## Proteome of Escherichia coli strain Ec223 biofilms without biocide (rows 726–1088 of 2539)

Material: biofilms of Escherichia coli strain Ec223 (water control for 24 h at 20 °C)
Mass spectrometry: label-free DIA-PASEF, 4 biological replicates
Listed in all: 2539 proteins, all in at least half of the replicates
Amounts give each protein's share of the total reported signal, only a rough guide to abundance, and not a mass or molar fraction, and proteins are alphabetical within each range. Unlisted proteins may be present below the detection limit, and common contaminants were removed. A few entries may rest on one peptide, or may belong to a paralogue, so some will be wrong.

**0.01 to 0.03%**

| gene | accession | protein |
| --- | --- | --- |
| alaC | P77434 | Glutamate-pyruvate aminotransferase AlaC |
| aldA | P25553 | Lactaldehyde dehydrogenase |
| amn | P0AE12 | AMP nucleosidase |
| ansA | P0A962 | L-asparaginase 1 |
| apaG | P62672 | Protein ApaG |
| appA | P07102 | Phytase AppA |
| arcB | P0AEC3 | Aerobic respiration control sensor protein ArcB |
| argB | P0A6C8 | Acetylglutamate kinase |
| argE | P23908 | Acetylornithine deacetylase |
| arnB | P77690 | UDP-4-amino-4-deoxy-L-arabinose--oxoglutarate aminotransferase |
| aroA | P0A6D3 | 3-phosphoshikimate 1-carboxyvinyltransferase |
| aroD | P05194 | 3-dehydroquinate dehydratase |
| aroG | P0AB91 | Phospho-2-dehydro-3-deoxyheptonate aldolase, Phe-sensitive |
| aroH | P00887 | Phospho-2-dehydro-3-deoxyheptonate aldolase, Trp-sensitive |
| artJ | P30860 | ABC transporter arginine-binding protein 1 |
| artP | P0AAF6 | Arginine transport ATP-binding protein ArtP |
| asnA | P00963 | Aspartate--ammonia ligase |
| astA | P0AE37 | Arginine N-succinyltransferase |
| bcsE | P37657 | Cyclic di-GMP binding protein BcsE |
| bcsF | P0ADJ5 | Cellulose biosynthesis protein BcsF |
| bcsZ | P37651 | Endoglucanase |
| bglA | Q46829 | 6-phospho-beta-glucosidase BglA |
| bioD2 | P0A6E9 | ATP-dependent dethiobiotin synthetase BioD 2 |
| bluF | P75990 | Blue light- and temperature-regulated antirepressor BluF |
| bluR | P75989 | HTH-type transcriptional repressor BluR |
| btuR | P0A9H5 | Corrinoid adenosyltransferase |
| cdd | P0ABF6 | Cytidine deaminase |
| cmoA | P76290 | Carboxy-S-adenosyl-L-methionine synthase |
| cnoX | P77395 | Chaperedoxin |
| codA | P25524 | Cytosine deaminase |
| corA | P0ABI4 | Magnesium transport protein CorA |
| cpdB | P08331 | 2',3'-cyclic-nucleotide 2'-phosphodiesterase/3'-nucleotidase |
| csgB | P0ABK7 | Minor curlin subunit |
| csgC | P52107 | Curli assembly protein CsgC |
| csgF | P0AE98 | Curli production assembly/transport component CsgF |
| csqR | P32144 | HTH-type transcriptional repressor CsqR |
| curA | P76113 | NADPH-dependent curcumin reductase |
| cutC | P67826 | PF03932 family protein CutC |
| cysD | P21156 | Sulfate adenylyltransferase subunit 2 |
| cysE | P0A9D4 | Serine acetyltransferase |
| cysJ | P38038 | Sulfite reductase [NADPH] flavoprotein alpha-component |
| dadA | P0A6J5 | D-amino acid dehydrogenase |
| damX | P11557 | Cell division protein DamX |
| dapE | P0AED7 | Succinyl-diaminopimelate desuccinylase |
| darP | P0A8X0 | Dual-action ribosomal maturation protein DarP |
| dcuA | P0ABN5 | C4-dicarboxylate transporter DcuA |
| ddpA | P76128 | Probable D,D-dipeptide-binding periplasmic protein DdpA |
| dhaK | P76015 | PEP-dependent dihydroxyacetone kinase, dihydroxyacetone-binding subunit DhaK |
| dhaM | P37349 | PEP-dependent dihydroxyacetone kinase, phosphoryl donor subunit DhaM |
| dksA | P0ABS1 | RNA polymerase-binding transcription factor DksA |
| dld | P06149 | Quinone-dependent D-lactate dehydrogenase |
| dmsB | P18776 | Anaerobic dimethyl sulfoxide reductase chain B |
| dnaN | P0A988 | Beta sliding clamp |
| dnaX | P06710 | DNA polymerase III subunit tau |
| dosC | P0AA89 | Diguanylate cyclase DosC |
| dosP | P76129 | Oxygen sensor protein DosP |
| dppD | P0AAG0 | Dipeptide transport ATP-binding protein DppD |
| dsbG | P77202 | Thiol:disulfide interchange protein DsbG |
| dut | P06968 | Deoxyuridine 5'-triphosphate nucleotidohydrolase |
| dxs | P77488 | 1-deoxy-D-xylulose-5-phosphate synthase |
| fabR | P0ACU5 | HTH-type transcriptional repressor FabR |
| fabY | P0ADQ2 | Probable acyltransferase FabY |
| fadB | P21177 | Fatty acid oxidation complex subunit alpha |
| fadH | P42593 | 2,4-dienoyl-CoA reductase [(2E)-enoyl-CoA-producing] |
| fadI | P76503 | 3-ketoacyl-CoA thiolase FadI |
| fdoG | P32176 | Formate dehydrogenase-O major subunit |
| fhuA | P06971 | Ferrichrome outer membrane transporter/phage receptor |
| flgL | P29744 | Flagellar hook-associated protein 3 |
| fliN | P15070 | Flagellar motor switch protein FliN |
| folC | P08192 | Dihydrofolate synthase/folylpolyglutamate synthase |
| folE | P0A6T5 | GTP cyclohydrolase 1 |
| frdC | P0A8Q0 | Fumarate reductase subunit C |
| frmA | P25437 | S-(hydroxymethyl)glutathione dehydrogenase |
| ftsA | P0ABH0 | Cell division protein FtsA |
| ftsE | P0A9R7 | Cell division ATP-binding protein FtsE |
| ftsX | P0AC30 | Cell division protein FtsX |
| ftsY | P10121 | Signal recognition particle receptor FtsY |
| fumA | P0AC33 | Fumarate hydratase class I, aerobic |
| fumC | P05042 | Fumarate hydratase class II |
| galK | P0A6T3 | Galactokinase |
| galM | P0A9C3 | Aldose 1-epimerase |
| ghrB | P37666 | Glyoxylate/hydroxypyruvate reductase B |
| glgB | P07762 | 1,4-alpha-glucan branching enzyme GlgB |
| glk | P0A6V8 | Glucokinase |
| glnK | P0AC55 | Nitrogen regulatory protein GlnK |
| glnP | P0AEQ6 | Glutamine transport system permease protein GlnP |
| glnS | P00962 | Glutamine--tRNA ligase |
| glpA | P0A9C0 | Anaerobic glycerol-3-phosphate dehydrogenase subunit A |
| glpQ | P09394 | Glycerophosphodiester phosphodiesterase, periplasmic |
| glpX | P0A9C9 | Fructose-1,6-bisphosphatase 1 class 2 |
| gltB | P09831 | Glutamate synthase [NADPH] large chain |
| gltK | P0AER5 | Glutamate/aspartate import permease protein GltK |
| glxK | P77364 | Glycerate 3-kinase |
| gpsA | P0A6S7 | Glycerol-3-phosphate dehydrogenase [NAD(P)+] |
| gshA | P0A6W9 | Glutamate--cysteine ligase |
| gshB | P04425 | Glutathione synthetase |
| gsiB | P75797 | Glutathione-binding protein GsiB |
| hdeB | P0AET2 | Acid stress chaperone HdeB |
| hdhA | P0AET8 | 7alpha-hydroxysteroid dehydrogenase |
| hemC | P06983 | Porphobilinogen deaminase |
| hflX | P25519 | GTPase HflX |
| hisA | P10371 | 1-(5-phosphoribosyl)-5-[(5-phosphoribosylamino)methylideneamino] imidazole-4-carboxamide isomerase |
| hisD | P06988 | Histidinol dehydrogenase |
| hisJ | P0AEU0 | Histidine-binding periplasmic protein |
| hlyE | P77335 | Hemolysin E, chromosomal |
| hpf | P0AFX0 | Ribosome hibernation promoting factor |
| hscA | P0A6Z1 | Chaperone protein HscA |
| htpX | P23894 | Protease HtpX |
| hxpB | P77247 | Hexitol phosphatase B |
| hybC | P0ACE0 | Hydrogenase-2 large chain |
| hybO | P69741 | Hydrogenase-2 small chain |
| iclR | P16528 | Transcriptional repressor IclR |
| ilvC | P05793 | Ketol-acid reductoisomerase (NADP(+)) |
| ilvE | P0AB80 | Branched-chain-amino-acid aminotransferase |
| ispG | P62620 | 4-hydroxy-3-methylbut-2-en-1-yl diphosphate synthase (flavodoxin) |
| ispU | P60472 | Ditrans,polycis-undecaprenyl-diphosphate synthase ((2E,6E)-farnesyl-diphosphate specific) |
| ivy | P0AD59 | Inhibitor of vertebrate lysozyme |
| lexA | P0A7C2 | LexA repressor |
| ligA | P15042 | DNA ligase |
| lldD | P33232 | L-lactate dehydrogenase |
| loiP | P25894 | Metalloprotease LoiP |
| lolD | P75957 | Lipoprotein-releasing system ATP-binding protein LolD |
| lpoA | P45464 | Penicillin-binding protein activator LpoA |
| lpoB | P0AB38 | Penicillin-binding protein activator LpoB |
| lptB | P0A9V1 | Lipopolysaccharide export system ATP-binding protein LptB |
| lptE | P0ADC1 | LPS-assembly lipoprotein LptE |
| lpxC | P0A725 | UDP-3-O-acyl-N-acetylglucosamine deacetylase |
| lpxD | P21645 | UDP-3-O-(3-hydroxymyristoyl)glucosamine N-acyltransferase |
| lpxM | P24205 | Lipid A biosynthesis myristoyltransferase |
| lsrB | P76142 | Autoinducer 2-binding protein LsrB |
| lsrF | P76143 | 3-hydroxy-5-phosphonooxypentane-2,4-dione thiolase |
| ltaE | P75823 | Low specificity L-threonine aldolase |
| malK | P68187 | Maltose/maltodextrin import ATP-binding protein MalK |
| malM | P03841 | Maltose operon periplasmic protein |
| mcbR | P76114 | HTH-type transcriptional regulator McbR |
| mdoD | P40120 | Glucans biosynthesis protein D |
| mdtE | P37636 | Multidrug resistance protein MdtE |
| mdtF | P37637 | Multidrug resistance protein MdtF |
| menD | P17109 | 2-succinyl-5-enolpyruvyl-6-hydroxy-3-cyclohexene-1-carboxylate synthase |
| mfd | P30958 | Transcription-repair-coupling factor |
| mglC | P23200 | Galactose/methyl galactoside import permease protein MglC |
| miaB | P0AEI1 | tRNA-2-methylthio-N(6)-dimethylallyladenosine synthase |
| minC | P18196 | Septum site-determining protein MinC |
| mlaA | P76506 | Intermembrane phospholipid transport system lipoprotein MlaA |
| mlaF | P63386 | Intermembrane phospholipid transport system ATP-binding protein MlaF |
| mnmE | P25522 | tRNA modification GTPase MnmE |
| mnmG | P0A6U3 | tRNA uridine 5-carboxymethylaminomethyl modification enzyme MnmG |
| modA | P37329 | Molybdate-binding protein ModA |
| modE | P0A9G8 | DNA-binding transcriptional dual regulator ModE |
| moeA | P12281 | Molybdopterin molybdenumtransferase |
| mpl | P37773 | UDP-N-acetylmuramate--L-alanyl-gamma-D-glutamyl-meso-2,6-diaminoheptandioate ligase |
| mppA | P77348 | Periplasmic murein peptide-binding protein MppA |
| mrcB | P02919 | Penicillin-binding protein 1B |
| mreC | P16926 | Cell shape-determining protein MreC |
| msbA | P60752 | ATP-dependent lipid A-core flippase |
| mscS | P0C0S1 | Small-conductance mechanosensitive channel |
| msrB | P0A746 | Peptide methionine sulfoxide reductase MsrB |
| msrC | P76270 | Free methionine-R-sulfoxide reductase |
| murC | P17952 | UDP-N-acetylmuramate--L-alanine ligase |
| murD | P14900 | UDP-N-acetylmuramoylalanine--D-glutamate ligase |
| nadC | P30011 | Nicotinate-nucleotide pyrophosphorylase [carboxylating] |
| nadK | P0A7B3 | NAD kinase |
| nagC | P0AF20 | DNA-binding transcriptional dual regulator NagC |
| nagK | P75959 | N-acetyl-D-glucosamine kinase |
| nanQ | P45424 | N-acetylneuraminate anomerase NanQ |
| narG | P09152 | Respiratory nitrate reductase 1 alpha chain |
| nfrA | P31600 | Bacteriophage adsorption protein A |
| nirB | P08201 | Nitrite reductase (NADH) large subunit |
| nirD | P0A9I8 | Nitrite reductase (NADH) small subunit |
| nlpD | P0ADA3 | Murein hydrolase activator NlpD |
| nlpI | P0AFB1 | Lipoprotein NlpI |
| nuoE | P0AFD1 | NADH-quinone oxidoreductase subunit E |
| oppD | P76027 | Oligopeptide transport ATP-binding protein OppD |
| oppF | P77737 | Oligopeptide transport ATP-binding protein OppF |
| orn | P0A784 | Oligoribonuclease |
| paaY | P77181 | Phenylacetic acid degradation protein PaaY |
| panC | P31663 | Pantothenate synthetase |
| parC | P0AFI2 | DNA topoisomerase 4 subunit A |
| patZ | P76594 | Peptidyl-lysine N-acetyltransferase PatZ |
| pdxJ | P0A794 | Pyridoxine 5'-phosphate synthase |
| pepA | P68767 | Cytosol aminopeptidase |
| pfkB | P06999 | ATP-dependent 6-phosphofructokinase isozyme 2 |
| pheA | P0A9J8 | Bifunctional chorismate mutase/prephenate dehydratase |
| plsB | P0A7A7 | Glycerol-3-phosphate acyltransferase |
| potA | P69874 | Spermidine/putrescine import ATP-binding protein PotA |
| potD | P0AFK9 | Spermidine/putrescine-binding periplasmic protein |
| potF | P31133 | Putrescine-binding periplasmic protein PotF |
| potG | P31134 | Putrescine transport ATP-binding protein PotG |
| ppiA | P0AFL3 | Peptidyl-prolyl cis-trans isomerase A |
| ppk | P0A7B1 | Polyphosphate kinase |
| ppnN | P0ADR8 | Pyrimidine/purine nucleotide 5'-monophosphate nucleosidase |
| ppsR | P0A8A4 | Phosphoenolpyruvate synthase regulatory protein |
| ppx | P0AFL6 | Exopolyphosphatase |
| pqiB | P43671 | Intermembrane transport protein PqiB |
| preT | P76440 | NAD-dependent dihydropyrimidine dehydrogenase subunit PreT |
| prkB | P0AEX5 | Probable phosphoribulokinase |
| prmA | P0A8T1 | Ribosomal protein L11 methyltransferase |
| proA | P07004 | Gamma-glutamyl phosphate reductase |
| proB | P0A7B5 | Glutamate 5-kinase |
| proC | P0A9L8 | Pyrroline-5-carboxylate reductase |
| proP | P0C0L7 | Proline/betaine transporter |
| prpB | P77541 | 2-methylisocitrate lyase |
| prpC | P31660 | 2-methylcitrate synthase |
| prpE | P77495 | Propionate--CoA ligase |
| pspE | P23857 | Thiosulfate sulfurtransferase PspE |
| pssA | P23830 | CDP-diacylglycerol--serine O-phosphatidyltransferase PssA |
| ptsN | P69829 | Nitrogen regulatory protein |
| purN | P08179 | Phosphoribosylglycinamide formyltransferase |
| purU | P37051 | Formyltetrahydrofolate deformylase |
| putP | P07117 | Sodium/proline symporter |
| pxpB | P0AAV4 | 5-oxoprolinase subunit B |
| qmcA | P0AA53 | Protein QmcA |
| queE | P64554 | 7-carboxy-7-deazaguanine synthase |
| rapA | P60240 | RNA polymerase-associated protein RapA |
| rdgB | P52061 | dITP/XTP pyrophosphatase |
| recR | P0A7H6 | Recombination protein RecR |
| relA | P0AG20 | GTP pyrophosphokinase |
| ribD | P25539 | Riboflavin biosynthesis protein RibD |
| ribE | P61714 | 6,7-dimethyl-8-ribityllumazine synthase |
| ribF | P0AG40 | Bifunctional riboflavin kinase/FMN adenylyltransferase |
| rimO | P0AEI4 | Ribosomal protein uS12 methylthiotransferase RimO |
| rlmE | P0C0R7 | Ribosomal RNA large subunit methyltransferase E |
| rlmH | P0A8I8 | Ribosomal RNA large subunit methyltransferase H |
| rlmJ | P37634 | Ribosomal RNA large subunit methyltransferase J |
| rlmL | P75864 | Ribosomal RNA large subunit methyltransferase K/L |
| rluC | P0AA39 | Ribosomal large subunit pseudouridine synthase C |
| rluD | P33643 | Ribosomal large subunit pseudouridine synthase D |
| rnc | P0A7Y0 | Ribonuclease 3 |
| rnd | P09155 | Ribonuclease D |
| rng | P0A9J0 | Ribonuclease G |
| rnpA | P0A7Y8 | Ribonuclease P protein component |
| rpe | P0AG07 | Ribulose-phosphate 3-epimerase |
| rph | P0CG19 | Truncated inactive ribonuclease PH |
| rplW | P0ADZ0 | Large ribosomal subunit protein uL23 |
| rpmC | P0A7M6 | Large ribosomal subunit protein uL29 |
| rpmH | P0A7P5 | Large ribosomal subunit protein bL34 |
| rpoZ | P0A800 | DNA-directed RNA polymerase subunit omega |
| rseB | P0AFX9 | Sigma-E factor regulatory protein RseB |
| rsgA | P39286 | Small ribosomal subunit biogenesis GTPase RsgA |
| rsmB | P36929 | Ribosomal RNA small subunit methyltransferase B |
| rsmF | P76273 | Ribosomal RNA small subunit methyltransferase F |
| rsmG | P0A6U5 | Ribosomal RNA small subunit methyltransferase G |
| rsmH | P60390 | Ribosomal RNA small subunit methyltransferase H |
| rsmI | P67087 | Ribosomal RNA small subunit methyltransferase I |
| secB | P0AG86 | Protein-export protein SecB |
| secG | P0AG99 | Protein-export membrane protein SecG |
| selA | P0A821 | L-seryl-tRNA(Sec) selenium transferase |
| serB | P0AGB0 | Phosphoserine phosphatase |
| sixA | P76502 | Phosphohistidine phosphatase SixA |
| smpB | P0A832 | SsrA-binding protein |
| sohB | P0AG14 | Probable protease SohB |
| solA | P40874 | N-methyl-L-tryptophan oxidase |
| speD | P0A7F6 | S-adenosylmethionine decarboxylase proenzyme |
| spoT | P0AG24 | Bifunctional (p)ppGpp synthase/hydrolase SpoT |
| sseA | P31142 | 3-mercaptopyruvate sulfurtransferase |
| ssnA | Q46812 | Putative aminohydrolase SsnA |
| sthA | P27306 | Soluble pyridine nucleotide transhydrogenase |
| sufA | P77667 | Iron-sulfur cluster assembly protein SufA |
| tatA | P69428 | Sec-independent protein translocase protein TatA |
| tcyP | P77529 | L-cystine transporter TcyP |
| thrA | P00561 | Bifunctional aspartokinase/homoserine dehydrogenase 1 |
| thrC | P00934 | Threonine synthase |
| treB | P36672 | PTS system trehalose-specific EIIBC component |
| trhP | P76403 | tRNA hydroxylation protein P |
| trmA | P23003 | tRNA/tmRNA (uracil-C(5))-methyltransferase |
| trpA | P0A877 | Tryptophan synthase alpha chain |
| trpC | P00909 | Tryptophan biosynthesis protein TrpCF |
| truD | Q57261 | tRNA pseudouridine synthase D |
| tsaB | P76256 | tRNA threonylcarbamoyladenosine biosynthesis protein TsaB |
| tsaC | P45748 | Threonylcarbamoyl-AMP synthase |
| tsaD | P05852 | tRNA N6-adenosine threonylcarbamoyltransferase |
| tsx | P0A927 | Nucleoside-specific channel-forming protein Tsx |
| tyrR | P07604 | HTH-type transcriptional regulatory protein TyrR |
| ubiD | P0AAB4 | 3-octaprenyl-4-hydroxybenzoate carboxy-lyase |
| ubiF | P75728 | 3-demethoxyubiquinol 3-hydroxylase |
| ucpA | P37440 | Oxidoreductase UcpA |
| udk | P0A8F4 | Uridine kinase |
| ugpQ | P10908 | Glycerophosphodiester phosphodiesterase, cytoplasmic |
| uspA | P0AED0 | Universal stress protein A |
| uup | P43672 | ATP-binding protein Uup |
| uvrY | P0AED5 | Response regulator UvrY |
| uxaA | P42604 | Altronate dehydratase |
| uxuA | P24215 | Mannonate dehydratase |
| uxuB | P39160 | D-mannonate oxidoreductase |
| wecE | P27833 | dTDP-4-amino-4,6-dideoxygalactose transaminase |
| wecG | P27836 | UDP-N-acetyl-D-mannosaminuronic acid transferase |
| wzzB | P76372 | Chain length determinant protein |
| wzzE | P0AG00 | ECA polysaccharide chain length modulation protein |
| yaaA | P0A8I3 | DNA-binding and peroxide stress resistance protein YaaA |
| yadG | P36879 | Uncharacterized ABC transporter ATP-binding protein YadG |
| yaeQ | P0AA97 | Uncharacterized protein YaeQ |
| yagU | P0AAA1 | Inner membrane protein YagU |
| yaiL | P51024 | Uncharacterized protein YaiL |
| yajL | Q46948 | Protein/nucleic acid deglycase 3 |
| ybaB | P0A8B5 | Nucleoid-associated protein YbaB |
| ybaK | P0AAR3 | Cys-tRNA(Pro)/Cys-tRNA(Cys) deacylase YbaK |
| ybcJ | P0AAS7 | Putative RNA-binding protein YbcJ |
| ybcK | P77698 | Uncharacterized protein YbcK |
| ybdK | P77213 | Putative glutamate--cysteine ligase 2 |
| ybdR | P77316 | Uncharacterized zinc-type alcohol dehydrogenase-like protein YbdR |
| ybgA | P24252 | Uncharacterized protein YbgA |
| ybgI | P0AFP6 | GTP cyclohydrolase 1 type 2 homolog |
| ybhB | P12994 | UPF0098 protein YbhB |
| ybiU | P75791 | Uncharacterized protein YbiU |
| ybjQ | P0A8C1 | UPF0145 protein YbjQ |
| ycbB | P22525 | Probable L,D-transpeptidase YcbB |
| ycdX | P75914 | Probable phosphatase YcdX |
| yceB | P0AB26 | Uncharacterized lipoprotein YceB |
| yceH | P29217 | UPF0502 protein YceH |
| yceI | P0A8X2 | Protein YceI |
| ycfH | P0AFQ7 | Uncharacterized metal-dependent hydrolase YcfH |
| ycjY | P76049 | Uncharacterized protein YcjY |
| ydcJ | P76097 | 2-oxoadipate dioxygenase/decarboxylase |
| ydcT | P77795 | Uncharacterized ABC transporter ATP-binding protein YdcT |
| ydcY | P64455 | Uncharacterized protein YdcY |
| ydeI | P31130 | Uncharacterized protein YdeI |
| ydhQ | P77552 | Protein YdhQ |
| ydiJ | P77748 | D-2-hydroxyglutarate dehydrogenase |
| ydjY | P76220 | Uncharacterized protein YdjY |
| yeaY | P0AA91 | Uncharacterized lipoprotein YeaY |
| yebC | P0A8A0 | Probable transcriptional regulatory protein YebC |
| yebY | P64506 | Uncharacterized protein YebY |
| yecM | P52007 | Protein YecM |
| yedP | P76329 | Mannosyl-3-phosphoglycerate phosphatase |
| yeeN | P0A8A2 | Probable transcriptional regulatory protein YeeN |
| yegS | P76407 | Lipid kinase YegS |
| yehS | P33355 | Uncharacterized protein YehS |
| yehZ | P33362 | Glycine betaine-binding protein YehZ |
| yeiP | P0A6N8 | Elongation factor P-like protein |
| yeiQ | P33029 | Uncharacterized oxidoreductase YeiQ |
| yeiR | P33030 | Zinc chaperone YeiR |
| yejF | P33916 | Uncharacterized ABC transporter ATP-binding protein YejF |
| yfaY | P77808 | NMN amidohydrolase-like protein YfaY |
| yfbR | P76491 | 5'-deoxynucleotidase YfbR |
| yfcD | P65556 | Uncharacterized Nudix hydrolase YfcD |
| yfeX | P76536 | Dye-decolorizing peroxidase YfeX |
| yfeY | P76537 | Uncharacterized protein YfeY |
| yfgM | P76576 | Ancillary SecYEG translocon subunit |
| yfiH | P33644 | Purine nucleoside phosphorylase YfiH |
| ygeY | P65807 | Uncharacterized protein YgeY |
| ygfB | P0A8C4 | UPF0149 protein YgfB |
| ygfK | Q46811 | Putative oxidoreductase YgfK |
| yghX | Q7DFU6 | Putative hydrolase fragment YghX |
| ygiB | P0ADT2 | UPF0441 protein YgiB |
| ygiN | P0ADU2 | Probable quinol monooxygenase YgiN |
| yhcO | P64616 | Uncharacterized protein YhcO |
| yheO | P64624 | Uncharacterized protein YheO |
| yhfA | P0ADX1 | Protein YhfA |
| yhhW | P46852 | Quercetin 2,3-dioxygenase |
| yhjJ | P37648 | Protein YhjJ |
| yibH | P0AFV0 | Inner membrane protein YibH |
| yibL | P0ADK8 | Uncharacterized protein YibL |
| yidA | P0A8Y5 | Sugar phosphatase YidA |
| yidC | P25714 | Membrane protein insertase YidC |
| yieH | P31467 | 6-phosphogluconate phosphatase |
| yieP | P31475 | Uncharacterized HTH-type transcriptional regulator YieP |
| yjdC | P0ACU7 | HTH-type transcriptional regulator YjdC |
| yjiA | P24203 | Zinc chaperone YjiA |
| yoaB | P0AEB7 | RutC family protein YoaB |
| yobA | P0AA57 | Protein YobA |
| yqhD | Q46856 | NADPH-dependent aldehyde reductase YqhD |
| yqjC | P42616 | Protein YqjC |
| ytfJ | P39187 | Uncharacterized protein YtfJ |